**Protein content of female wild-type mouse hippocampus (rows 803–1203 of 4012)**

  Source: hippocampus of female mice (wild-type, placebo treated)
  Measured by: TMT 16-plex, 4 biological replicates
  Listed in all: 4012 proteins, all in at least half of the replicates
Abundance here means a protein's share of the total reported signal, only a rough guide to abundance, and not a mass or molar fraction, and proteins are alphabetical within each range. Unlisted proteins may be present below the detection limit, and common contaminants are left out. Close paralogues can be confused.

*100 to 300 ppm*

| Gene | Protein name |
| --- | --- |
| Abhd12 | Lysophosphatidylserine lipase ABHD12 |
| Abhd6 | Monoacylglycerol lipase ABHD6 |
| Abi1 | Abl interactor 1 |
| Acadvl | Very long-chain specific acyl-CoA dehydrogenase, mitochondrial |
| Acat2 | Acetyl-CoA acetyltransferase, cytosolic |
| Actn2 | Alpha-actinin-2 |
| Actr10 | Actin-related protein 10 |
| Actr1a | Alpha-centractin |
| Acyp1 | Acylphosphatase-1 |
| Adss2 | Adenylosuccinate synthetase isozyme 2 |
| Afg3l2 | Mitochondrial inner membrane m-AAA protease component AFG3L2 |
| Aifm1 | Apoptosis-inducing factor 1, mitochondrial |
| Aimp2 | Aminoacyl tRNA synthase complex-interacting multifunctional protein 2 |
| Ak3 | GTP:AMP phosphotransferase AK3, mitochondrial |
| Ak4 | Adenylate kinase 4, mitochondrial |
| Ak5 | Adenylate kinase isoenzyme 5 |
| Akr7a2 | Aflatoxin B1 aldehyde reductase member 2 |
| Alcam | CD166 antigen |
| Aldh1a1 | Aldehyde dehydrogenase 1A1 |
| Aldh1b1 | Aldehyde dehydrogenase X, mitochondrial |
| Aldh3a2 | Aldehyde dehydrogenase family 3 member A2 |
| Aldh9a1 | 4-trimethylaminobutyraldehyde dehydrogenase |
| Ampd2 | AMP deaminase 2 |
| Ank3 | Ankyrin-3 |
| Anxa11 | Annexin A11 |
| Ap3m2 | AP-3 complex subunit mu-2 |
| Apoa1 | Apolipoprotein A-I |
| Apoo | MICOS complex subunit Mic26 |
| Appl1 | DCC-interacting protein 13-alpha |
| Arf6 | ADP-ribosylation factor 6 |
| Arfgap1 | ADP-ribosylation factor GTPase-activating protein 1 |
| Arhgap1 | Rho GTPase-activating protein 1 |
| Arhgap39 | Rho GTPase-activating protein 39 |
| Arhgap44 | Rho GTPase-activating protein 44 |
| Arl6ip5 | PRA1 family protein 3 |
| Arpc5l | Actin-related protein 2/3 complex subunit 5-like protein |
| Arrb1 | Beta-arrestin-1 |
| Astn1 | Astrotactin-1 |
| Atad3a | ATPase family AAA domain-containing protein 3A |
| Atox1 | Copper transport protein ATOX1 |
| Atp1b3 | Sodium/potassium-transporting ATPase subunit beta-3 |
| Atp5if1 | ATPase inhibitor, mitochondrial |
| Atp5pf | ATP synthase peripheral stalk subunit F6, mitochondrial |
| Atp6v0c | V-type proton ATPase 16 kDa proteolipid subunit c |
| Atp6v1g2 | V-type proton ATPase subunit G 2 |
| Atxn10 | Ataxin-10 |
| Bcas1 | Breast carcinoma-amplified sequence 1 homolog |
| Brk1 | Protein BRICK1 |
| Bsg | Basigin |
| Bzw1 | eIF5-mimic protein 2 |
| Cacng8 | Voltage-dependent calcium channel gamma-8 subunit |
| Cadm4 | Cell adhesion molecule 4 |
| Calb1 | Calbindin |
| Camk1d | Calcium/calmodulin-dependent protein kinase type 1D |
| Cat | Catalase |
| Cbx3 | Chromobox protein homolog 3 |
| Cdc37 | Hsp90 co-chaperone Cdc37 |
| Celf2 | CUGBP Elav-like family member 2 |
| Chchd3 | MICOS complex subunit Mic19 |
| Chchd6 | MICOS complex subunit Mic25 |
| Clic4 | Chloride intracellular channel protein 4 |
| Clu | Clusterin |
| Cmpk1 | UMP-CMP kinase |
| Cnksr2 | Connector enhancer of kinase suppressor of ras 2 |
| Cnn3 | Calponin-3 |
| Cntnap2 | Contactin-associated protein-like 2 |
| Copb1 | Coatomer subunit beta |
| Cops3 | COP9 signalosome complex subunit 3 |
| Coro1b | Coronin-1B |
| Coro1c | Coronin-1C |
| Cox5b | Cytochrome c oxidase subunit 5B, mitochondrial |
| Cox7a2 | Cytochrome c oxidase subunit 7A2, mitochondrial |
| Cox7c | Cytochrome c oxidase subunit 7C, mitochondrial |
| Cpne4 | Copine-4 |
| Cpne7 | Copine-7 |
| Crip2 | Cysteine-rich protein 2 |
| Cryab | Alpha-crystallin B chain |
| Cryz | Quinone oxidoreductase |
| Csde1 | Cold shock domain-containing protein E1 |
| Cse1l | Exportin-2 |
| Cst3 | Cystatin-C |
| Ctnnd1 | Catenin delta-1 |
| Ctnnd2 | Catenin delta-2 |
| Cul5 | Cullin-5 |
| Cyb5r1 | NADH-cytochrome b5 reductase 1 |
| Cyp46a1 | Cholesterol 24-hydroxylase |
| Cyria | CYFIP-related Rac1 interactor A |
| Ddost | Dolichyl-diphosphooligosaccharide--protein glycosyltransferase 48 kDa subunit |
| Decr1 | 2,4-dienoyl-CoA reductase [(3E)-enoyl-CoA-producing], mitochondrial |
| Dgkb | Diacylglycerol kinase beta |
| Dgkg | Diacylglycerol kinase gamma |
| Dhrs1 | Dehydrogenase/reductase SDR family member 1 |
| Dmtn | Dematin |
| Dnaja1 | DnaJ homolog subfamily A member 1 |
| Dnpep | Aspartyl aminopeptidase |
| Dock4 | Dedicator of cytokinesis protein 4 |
| Dpp10 | Inactive dipeptidyl peptidase 10 |
| Dst | Dystonin |
| Dusp3 | Dual specificity protein phosphatase 3 |
| Dynll1 | Dynein light chain 1, cytoplasmic |
| Eci1 | Enoyl-CoA delta isomerase 1, mitochondrial |
| Eif3a | Eukaryotic translation initiation factor 3 subunit A |
| Eif3b | Eukaryotic translation initiation factor 3 subunit B |
| Eif3e | Eukaryotic translation initiation factor 3 subunit E |
| Eif3l | Eukaryotic translation initiation factor 3 subunit L |
| Eif3m | Eukaryotic translation initiation factor 3 subunit M |
| Eif4a1 | Eukaryotic initiation factor 4A-I |
| Eif4e | Eukaryotic translation initiation factor 4E |
| Eif5 | Eukaryotic translation initiation factor 5 |
| Eif5a | Eukaryotic translation initiation factor 5A-1 |
| Elavl1 | ELAV-like protein 1 |
| Elob | Elongin-B |
| Eloc | Elongin-C |
| Emc1 | ER membrane protein complex subunit 1 |
| Endod1 | Endonuclease domain-containing 1 protein |
| Epdr1 | Mammalian ependymin-related protein 1 |
| Epha4 | Ephrin type-A receptor 4 |
| Ephx2 | Bifunctional epoxide hydrolase 2 |
| Eri3 | ERI1 exoribonuclease 3 |
| Ermn | Ermin |
| Erp29 | Endoplasmic reticulum resident protein 29 |
| Esd | S-formylglutathione hydrolase |
| Ewsr1 | RNA-binding protein EWS |
| Exoc2 | Exocyst complex component 2 |
| Exoc4 | Exocyst complex component 4 |
| Exoc5 | Exocyst complex component 5 |
| Exoc8 | Exocyst complex component 8 |
| Fahd2a | Oxaloacetate tautomerase Fahd2a, mitochondrial |
| Farp1 | FERM, ARHGEF and pleckstrin domain-containing protein 1 |
| Farsa | Phenylalanine--tRNA ligase alpha subunit |
| Fech | Ferrochelatase, mitochondrial |
| Fkbp4 | Peptidyl-prolyl cis-trans isomerase FKBP4 |
| Fus | RNA-binding protein FUS |
| Gabbr1 | Gamma-aminobutyric acid type B receptor subunit 1 |
| Gdap1l1 | Ganglioside-induced differentiation-associated protein 1-like 1 |
| Gmps | GMP synthase [glutamine-hydrolyzing] |
| Gna11 | Guanine nucleotide-binding protein subunit alpha-11 |
| Gnas | Guanine nucleotide-binding protein G(s) subunit alpha isoforms XLas |
| Gng12 | Guanine nucleotide-binding protein G(I)/G(S)/G(O) subunit gamma-12 |
| Gng2 | Guanine nucleotide-binding protein G(I)/G(S)/G(O) subunit gamma-2 |
| Gpc4 | Glypican-4 |
| Gpr158 | Metabotropic glycine receptor |
| Gria3 | Glutamate receptor 3 |
| Grin2a | Glutamate receptor ionotropic, NMDA 2A |
| Grm2 | Metabotropic glutamate receptor 2 |
| Grm3 | Metabotropic glutamate receptor 3 |
| Grm5 | Metabotropic glutamate receptor 5 |
| Gstk1 | Glutathione S-transferase kappa 1 |
| Gsto1 | Glutathione S-transferase omega-1 |
| Gucy1b1 | Guanylate cyclase soluble subunit beta-1 |
| H1-4 | Histone H1.4 |
| H2bu2 | H2B.U histone 2 |
| Hars1 | Histidine--tRNA ligase, cytoplasmic |
| Hdgfl3 | Hepatoma-derived growth factor-related protein 3 |
| Hepacam | Hepatic and glial cell adhesion molecule |
| Hexb | Beta-hexosaminidase subunit beta |
| Hibadh | 3-hydroxyisobutyrate dehydrogenase, mitochondrial |
| Hibch | 3-hydroxyisobutyryl-CoA hydrolase, mitochondrial |
| Hmox2 | Heme oxygenase 2 |
| Hnrnpa0 | Heterogeneous nuclear ribonucleoprotein A0 |
| Hnrnpdl | Heterogeneous nuclear ribonucleoprotein D-like |
| Hnrnph2 | Heterogeneous nuclear ribonucleoprotein H2 |
| Hnrnpul2 | Heterogeneous nuclear ribonucleoprotein U-like protein 2 |
| Hpcal1 | Hippocalcin-like protein 1 |
| Hsd17b12 | Very-long-chain 3-oxoacyl-CoA reductase |
| Htt | Huntingtin |
| Huwe1 | E3 ubiquitin-protein ligase HUWE1 |
| Igsf8 | Immunoglobulin superfamily member 8 |
| Ilf2 | Interleukin enhancer-binding factor 2 |
| Impa1 | Inositol monophosphatase 1 |
| Impact | Protein IMPACT |
| Itpa | Inosine triphosphate pyrophosphatase |
| Itpr1 | Inositol 1,4,5-trisphosphate-gated calcium channel ITPR1 |
| Ivd | Isovaleryl-CoA dehydrogenase, mitochondrial |
| Kalrn | Kalirin |
| Kbtbd11 | Kelch repeat and BTB domain-containing protein 11 |
| Kctd12 | BTB/POZ domain-containing protein KCTD12 |
| Kgd4 | Alpha-ketoglutarate dehydrogenase component 4 |
| Khdrbs1 | KH domain-containing, RNA-binding, signal transduction-associated protein 1 |
| Kif1a | Kinesin-like protein KIF1A |
| Kif2a | Kinesin-like protein KIF2A |
| Kif5c | Kinesin heavy chain isoform 5C |
| Lasp1 | LIM and SH3 domain protein 1 |
| Lgals1 | Galectin-1 |
| Lmnb1 | Lamin-B1 |
| Lxn | Latexin |
| Lypla2 | Acyl-protein thioesterase 2 |
| Macroh2a2 | Core histone macro-H2A.2 |
| Madd | MAP kinase-activating death domain protein |
| Maoa | Amine oxidase [flavin-containing] A |
| Maob | Amine oxidase [flavin-containing] B |
| Map1lc3a | Microtubule-associated protein 1 light chain 3 alpha |
| Map2k4 | Dual specificity mitogen-activated protein kinase kinase 4 |
| Map4 | Microtubule-associated protein 4 |
| Mapk3 | Mitogen-activated protein kinase 3 |
| Mapre2 | Microtubule-associated protein RP/EB family member 2 |
| Mars1 | Methionine--tRNA ligase, cytoplasmic |
| Mat2b | Methionine adenosyltransferase 2 subunit beta |
| Mcts1 | Malignant T-cell-amplified sequence 1 |
| Mecp2 | Methyl-CpG-binding protein 2 |
| Mecr | Enoyl-[acyl-carrier-protein] reductase, mitochondrial |
| Mgll | Monoglyceride lipase |
| Micos13 | MICOS complex subunit MIC13 |
| Mink1 | Misshapen-like kinase 1 |
| Mmut | Methylmalonyl-CoA mutase, mitochondrial |
| Mras | Ras-related protein M-Ras |
| Mthfd1 | C-1-tetrahydrofolate synthase, cytoplasmic |
| Mthfd1l | Monofunctional C1-tetrahydrofolate synthase, mitochondrial |
| Mtnd1 | NADH-ubiquinone oxidoreductase chain 1 |
| Mtnd4 | NADH-ubiquinone oxidoreductase chain 4 |
| Mtnd5 | NADH-ubiquinone oxidoreductase chain 5 |
| Mtor | Serine/threonine-protein kinase mTOR |
| Mtpn | Myotrophin |
| Mtx1 | Metaxin-1 |
| Mtx2 | Metaxin-2 |
| Myo1d | Unconventional myosin-Id |
| Naca | Nascent polypeptide-associated complex subunit alpha, muscle-specific form |
| Nap1l1 | Nucleosome assembly protein 1-like 1 |
| Naxd | ATP-dependent (S)-NAD(P)H-hydrate dehydratase |
| Nceh1 | Neutral cholesterol ester hydrolase 1 |
| Ndrg4 | Protein NDRG4 |
| Ndufa2 | NADH dehydrogenase [ubiquinone] 1 alpha subcomplex subunit 2 |
| Ndufa5 | NADH dehydrogenase [ubiquinone] 1 alpha subcomplex subunit 5 |
| Ndufa7 | NADH dehydrogenase [ubiquinone] 1 alpha subcomplex subunit 7 |
| Ndufb6 | NADH dehydrogenase [ubiquinone] 1 beta subcomplex subunit 6 |
| Ndufb8 | NADH dehydrogenase [ubiquinone] 1 beta subcomplex subunit 8, mitochondrial |
| Ndufs4 | NADH dehydrogenase [ubiquinone] iron-sulfur protein 4, mitochondrial |
| Nebl | LIM zinc-binding domain-containing Nebulette |
| Nherf1 | Na(+)/H(+) exchange regulatory cofactor NHE-RF1 |
| Nptx1 | Neuronal pentraxin-1 |
| Nptxr | Neuronal pentraxin receptor |
| Nt5c | 5'(3')-deoxyribonucleotidase, cytosolic type |
| Nudcd3 | NudC domain-containing protein 3 |
| Nudt3 | Diphosphoinositol polyphosphate phosphohydrolase 1 |
| Nutf2 | Nuclear transport factor 2 |
| Ociad2 | OCIA domain-containing protein 2 |
| Omg | Oligodendrocyte-myelin glycoprotein |
| Pacsin2 | Protein kinase C and casein kinase substrate in neurons protein 2 |
| Padi2 | Protein-arginine deiminase type-2 |
| Pak1 | Serine/threonine-protein kinase PAK 1 |
| Pcbp1 | Poly(rC)-binding protein 1 |
| Pcbp2 | Poly(rC)-binding protein 2 |
| Pde1a | Dual specificity calcium/calmodulin-dependent 3',5'-cyclic nucleotide phosphodiesterase 1A |
| Pdk2 | [Pyruvate dehydrogenase (acetyl-transferring)] kinase isozyme 2, mitochondrial |
| Pdk3 | [Pyruvate dehydrogenase (acetyl-transferring)] kinase isozyme 3, mitochondrial |
| Pex5l | PEX5-related protein |
| Pgd | 6-phosphogluconate dehydrogenase, decarboxylating |
| Pgrmc1 | Membrane-associated progesterone receptor component 1 |
| Picalm | Phosphatidylinositol-binding clathrin assembly protein |
| Pip4k2a | Phosphatidylinositol 5-phosphate 4-kinase type-2 alpha |
| Pip4k2b | Phosphatidylinositol 5-phosphate 4-kinase type-2 beta |
| Pip4k2c | Phosphatidylinositol 5-phosphate 4-kinase type-2 gamma |
| Pitpnm2 | Membrane-associated phosphatidylinositol transfer protein 2 |
| Plpbp | Pyridoxal phosphate homeostasis protein |
| Plpp3 | Phospholipid phosphatase 3 |
| Pls3 | Plastin-3 |
| Plxna1 | Plexin-A1 |
| Por | NADPH--cytochrome P450 reductase |
| Ppm1h | Protein phosphatase 1H |
| Ppp1r9b | Neurabin-2 |
| Ppp2r5e | Serine/threonine-protein phosphatase 2A 56 kDa regulatory subunit epsilon isoform |
| Ppt1 | Palmitoyl-protein thioesterase 1 |
| Prkaca | cAMP-dependent protein kinase catalytic subunit alpha |
| Prkar2a | cAMP-dependent protein kinase type II-alpha regulatory subunit |
| Prkar2b | cAMP-dependent protein kinase type II-beta regulatory subunit |
| Prmt1 | Protein arginine N-methyltransferase 1 |
| Prps1 | Ribose-phosphate pyrophosphokinase 1 |
| Prpsap2 | Phosphoribosyl pyrophosphate synthase-associated protein 2 |
| Psip1 | PC4 and SFRS1-interacting protein |
| Psma2 | Proteasome subunit alpha type-2 |
| Psmb4 | Proteasome subunit beta type-4 |
| Psmc2 | 26S proteasome regulatory subunit 7 |
| Psmc6 | 26S proteasome regulatory subunit 10B |
| Psmd12 | 26S proteasome non-ATPase regulatory subunit 12 |
| Psmd13 | 26S proteasome non-ATPase regulatory subunit 13 |
| Psmd14 | 26S proteasome non-ATPase regulatory subunit 14 |
| Psmd5 | 26S proteasome non-ATPase regulatory subunit 5 |
| Psmd6 | 26S proteasome non-ATPase regulatory subunit 6 |
| Psmd7 | 26S proteasome non-ATPase regulatory subunit 7 |
| Psme1 | Proteasome activator complex subunit 1 |
| Ptprd | Receptor-type tyrosine-protein phosphatase delta |
| Purb | Transcriptional regulator protein Pur-beta |
| Pvalb | Parvalbumin alpha |
| Pzp | Pregnancy zone protein |
| Rab18 | Ras-related protein Rab-18 |
| Rab2a | Ras-related protein Rab-2A |
| Rab3b | Ras-related protein Rab-3B |
| Rab3gap1 | Rab3 GTPase-activating protein catalytic subunit |
| Rab4b | Ras-related protein Rab-4B |
| Rab5a | Ras-related protein Rab-5A |
| Rab6a | Ras-related protein Rab-6A |
| Rabggta | Geranylgeranyl transferase type-2 subunit alpha |
| Rad23b | UV excision repair protein RAD23 homolog B |
| Rala | Ras-related protein Ral-A |
| Ranbp1 | Ran-specific GTPase-activating protein |
| Rap2a | Ras-related protein Rap-2a |
| Rap2b | Ras-related protein Rap-2b |
| Rasgrf1 | Ras-specific guanine nucleotide-releasing factor 1 |
| Rbbp9 | Serine hydrolase RBBP9 |
| Relch | RAB11-binding protein RELCH |
| Rgs7 | Regulator of G-protein signaling 7 |
| Rnh1 | Ribonuclease inhibitor |
| Rogdi | Protein rogdi homolog |
| Rpl10 | Large ribosomal subunit protein uL16 |
| Rpl12 | Large ribosomal subunit protein uL11 |
| Rpl18 | Large ribosomal subunit protein eL18 |
| Rpl18a | Large ribosomal subunit protein eL20 |
| Rpl23a | Large ribosomal subunit protein uL23 |
| Rpl28 | Large ribosomal subunit protein eL28 |
| Rpl31 | Large ribosomal subunit protein eL31 |
| Rpl32 | Large ribosomal subunit protein eL32 |
| Rpl35 | Large ribosomal subunit protein uL29 |
| Rpl38 | Large ribosomal subunit protein eL38 |
| Rpl5 | Large ribosomal subunit protein uL18 |
| Rpl8 | Large ribosomal subunit protein uL2 |
| Rpl9 | Large ribosomal subunit protein uL6 |
| Rplp2 | Large ribosomal subunit protein P2 |
| Rpn1 | Dolichyl-diphosphooligosaccharide--protein glycosyltransferase subunit 1 |
| Rps15a | Small ribosomal subunit protein uS8 |
| Rps16 | Small ribosomal subunit protein uS9 |
| Rps18 | Small ribosomal subunit protein uS13 |
| Rps24 | Small ribosomal subunit protein eS24 |
| Rps6 | Small ribosomal subunit protein eS6 |
| Rps7 | Small ribosomal subunit protein eS7 |
| Rtcb | RNA-splicing ligase RtcB homolog |
| S100b | Protein S100-B |
| Scai | Protein SCAI |
| Scamp1 | Secretory carrier-associated membrane protein 1 |
| Scn2b | Sodium channel regulatory subunit beta-2 |
| Scp2 | Sterol carrier protein 2 |
| Sec14l2 | SEC14-like protein 2 |
| Sec23a | Protein transport protein Sec23A |
| Sec31a | Protein transport protein Sec31A |
| Sepsecs | O-phosphoseryl-tRNA(Sec) selenium transferase |
| Serpinb1a | Leukocyte elastase inhibitor A |
| Serpinb6 | Serpin B6 |
| Set | Protein SET |
| Sf3b1 | Splicing factor 3B subunit 1 |
| Sh3bgrl | Adapter Sh3bgrl |
| Sh3bgrl2 | SH3 domain-binding glutamic acid-rich-like protein 2 |
| Shank3 | SH3 and multiple ankyrin repeat domains protein 3 |
| Shisa6 | Protein shisa-6 |
| Skp1 | S-phase kinase-associated protein 1 |
| Slc12a2 | Solute carrier family 12 member 2 |
| Slc25a23 | Mitochondrial adenyl nucleotide antiporter SLC25A23 |
| Slc25a31 | ADP/ATP translocase 4 |
| Slc27a4 | Long-chain fatty acid transport protein 4 |
| Slc6a11 | Sodium- and chloride-dependent GABA transporter 3 |
| Sms | Spermine synthase |
| Snx1 | Sorting nexin-1 |
| Snx2 | Sorting nexin-2 |
| Srr | Serine racemase |
| Srsf1 | Serine/arginine-rich splicing factor 1 |
| Ssb | Lupus La protein homolog |
| Strap | Serine-threonine kinase receptor-associated protein |
| Stx12 | Syntaxin-12 |
| Stxbp5 | Syntaxin-binding protein 5 |
| Suclg2 | Succinate--CoA ligase [GDP-forming] subunit beta, mitochondrial |
| Sugt1 | Protein SGT1 homolog |
| Syne1 | Nesprin-1 |
| Syngr3 | Synaptogyrin-3 |
| Syt7 | Synaptotagmin-7 |
| Tecr | Very-long-chain enoyl-CoA reductase |
| Them4 | Acyl-coenzyme A thioesterase THEM4 |
| Thnsl1 | Threonine synthase-like 1 |
| Timm44 | Mitochondrial import inner membrane translocase subunit TIM44 |
| Tmed2 | Transmembrane emp24 domain-containing protein 2 |
| Tmx4 | Thioredoxin-related transmembrane protein 4 |
| Tollip | Toll-interacting protein |
| Tpp1 | Tripeptidyl-peptidase 1 |
| Trim28 | Transcription intermediary factor 1-beta |
| Trio | Triple functional domain protein |
| Tsn | Translin |
| Tspan2 | Tetraspanin-2 |
| Ttyh1 | Protein tweety homolog 1 |
| Tuba8 | Tubulin alpha-8 chain |
| Tubal3 | Tubulin alpha chain-like 3 |
| Tubb4b | Tubulin beta-4B chain |
| Tubb6 | Tubulin beta-6 chain |
| Twf2 | Twinfilin-2 |
| Txn2 | Thioredoxin, mitochondrial |
| Txnrd1 | Thioredoxin reductase 1, cytoplasmic |
| Ube2l3 | Ubiquitin-conjugating enzyme E2 L3 |
| Ube2o | (E3-independent) E2 ubiquitin-conjugating enzyme UBE2O |
| Ubqln1 | Ubiquilin-1 |
| Ubr4 | E3 ubiquitin-protein ligase UBR4 |
| Unc13a | Protein unc-13 homolog A |
| Uqcrh | Cytochrome b-c1 complex subunit 6, mitochondrial |
| Uqcrq | Cytochrome b-c1 complex subunit 8 |
| Uso1 | General vesicular transport factor p115 |
| Usp7 | Ubiquitin carboxyl-terminal hydrolase 7 |
| Vamp2 | Vesicle-associated membrane protein 2 |
| Vapb | Vesicle-associated membrane protein-associated protein B |
| Vars1 | Valine--tRNA ligase |
| Vat1l | Synaptic vesicle membrane protein VAT-1 homolog-like |
| Vbp1 | Prefoldin subunit 3 |
| Vps26a | Vacuolar protein sorting-associated protein 26A |
| Vps26b | Vacuolar protein sorting-associated protein 26B |
| Wasf1 | Actin-binding protein WASF1 |
| Xpnpep1 | Xaa-Pro aminopeptidase 1 |
| Xpo7 | Exportin-7 |